== Bacteroides thetaiotaomicron BT_2086, Choloylglycine hydrolase ==

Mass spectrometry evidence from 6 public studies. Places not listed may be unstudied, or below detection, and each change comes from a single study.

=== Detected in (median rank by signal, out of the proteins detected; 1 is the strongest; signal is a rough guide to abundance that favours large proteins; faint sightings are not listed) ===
* cultured cells	#870 of 1900 (4 studies, 610 to 1300)
* cultured cells (Bacteroides thetaiotaomicron with Agathobacter rectalis)	#1100 of 2000 (1 study)

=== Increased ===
* total membrane fraction of Bacteroides thetaiotaomicron VPI-5482 cultured anaerobically in rich medium; bamH deletion vs wild type: 2.5x (n=3)
* outer membrane vesicles from cultures of Bacteroides thetaiotaomicron VPI-5482; glucose-6-phosphate dehydrogenase (BT1221) deletion vs wild type: 3.6x (n=5)
* whole cells of Bacteroides thetaiotaomicron VPI-5482; BT1221 (G6PDH) deletion vs wild type: 8.1x (n=6)
* whole cells of Bacteroides thetaiotaomicron VPI-5482; rokA (glucokinase) deletion vs wild type: 16x (n=5)
* whole cells of Bacteroides thetaiotaomicron VPI-5482; rokA deletion in ppGpp0 background vs ppGpp0 alone: 5.8x (n=6)

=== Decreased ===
* whole cells of Bacteroides thetaiotaomicron VPI-5482; ppGpp0 in rokA deletion vs rokA deletion alone: 1.6x (n=5)